**opr86 – Outer membrane protein assembly factor BamA, Pseudomonas aeruginosa**

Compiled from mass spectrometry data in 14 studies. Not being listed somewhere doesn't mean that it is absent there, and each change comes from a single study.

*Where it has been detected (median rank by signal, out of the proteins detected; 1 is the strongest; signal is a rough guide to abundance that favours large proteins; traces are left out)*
cultured cells (Pseudomonas aeruginosa with Pseudomonas phage WCHPA-P1) | #210 of 3400 (1 study)
cultured cells | #390 of 2800 (10 studies, middle half 290 to 600)
cultured cells (Pseudomonas aeruginosa with Pseudomonas phage phiKZ) | #440 of 3000 (2 studies, 190 to 690)
intracellular in epithelial cells (Pseudomonas aeruginosa with Homo sapiens) | #580 of 4200 (1 study)

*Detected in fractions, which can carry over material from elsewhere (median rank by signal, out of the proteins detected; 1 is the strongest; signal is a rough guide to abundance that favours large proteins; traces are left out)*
cultured cells, membranes | #20 of 430 (1 study)
cultured cells, extracellular vesicles | #260 of 1500 (2 studies, 43 to 470)

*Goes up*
carbenicillin (4 h) vs untreated 4 h control [Pseudomonas aeruginosa clinical isolate LESB58 grown in cation-adjusted Mueller-Hinton broth]: 1.7× (n=4)

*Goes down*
10 µM D3 vs DMSO [Pseudomonas aeruginosa PAO1 cells]: 2.5× (n=4)